## Staphylococcus aureus sarT HTH-type transcriptional regulator SarT

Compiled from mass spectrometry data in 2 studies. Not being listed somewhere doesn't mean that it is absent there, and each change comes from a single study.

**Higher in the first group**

- monensin-resistant mutant 1 vs susceptible parent strain, in Staphylococcus aureus USA300 JE2 strains grown in Mueller-Hinton broth: 1.4-fold (n=2)
- monensin-resistant mutant 2 vs susceptible parent strain, in Staphylococcus aureus USA300 JE2 strains grown in Mueller-Hinton broth: 2-fold (n=2)
- monensin-resistant mutant 3 vs susceptible parent strain, in Staphylococcus aureus USA300 JE2 strains grown in Mueller-Hinton broth: 2.1-fold (n=2)

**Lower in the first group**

- 6 h vs 3 h of growth, in cells of Staphylococcus aureus USA300 LAC grown in TSB: 2.2-fold (n=4)
- 16 h vs 3 h of growth, in cells of Staphylococcus aureus USA300 LAC grown in TSB: quantified only in 3 h (n=4)